Oryza sativa Os09g0553600 (Nicotinate-nucleotide pyrophosphorylase [carboxylating], chloroplastic)

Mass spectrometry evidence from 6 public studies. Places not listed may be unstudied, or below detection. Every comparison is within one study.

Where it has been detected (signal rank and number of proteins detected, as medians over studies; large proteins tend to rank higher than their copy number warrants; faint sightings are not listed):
leaf: rank 1500 of 6200 (5 studies, 590 to 2400)
leaf (Oryza sativa with Magnaporthe oryzae): rank 920 of 2300 (1 study)
seed: rank 2300 of 6000 (1 study)
seedling: rank 1900 of 4200 (1 study)

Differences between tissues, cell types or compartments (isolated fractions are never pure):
seed vs leaf, in Oryza sativa: 1.7x lower (n=3)